**Cep85l (Centrosomal protein of 85 kDa-like), Mus musculus**

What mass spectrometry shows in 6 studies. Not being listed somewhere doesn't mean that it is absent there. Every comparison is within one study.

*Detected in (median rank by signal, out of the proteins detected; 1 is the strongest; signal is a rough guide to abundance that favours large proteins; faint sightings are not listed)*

astrocytes: no. 3200 of 5500 (1 study)
round spermatids: no. 3300 of 5200 (1 study)
mini-oocytes: no. 3800 of 6000 (1 study)
hematopoietic progenitor cells: no. 4500 of 6600 (1 study)
testis: no. 5700 of 8400 (1 study)

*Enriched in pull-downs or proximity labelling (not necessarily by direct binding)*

PSD95 intrabody-TurboID vs control TurboID, wild-type mice, 6 months, in biotinylated proteins captured from hippocampal CA1 pyramidal neurons of mice: quantified only in WT 6m PSD95 (n=4)
PSD95 intrabody-TurboID vs control TurboID, in biotinylated proteins captured from hippocampal CA1 pyramidal neurons of mice: 2.7× (n=4)
Homer1 intrabody-TurboID vs control TurboID, in biotinylated proteins captured from hippocampal CA1 pyramidal neurons of mice: 11× (n=4)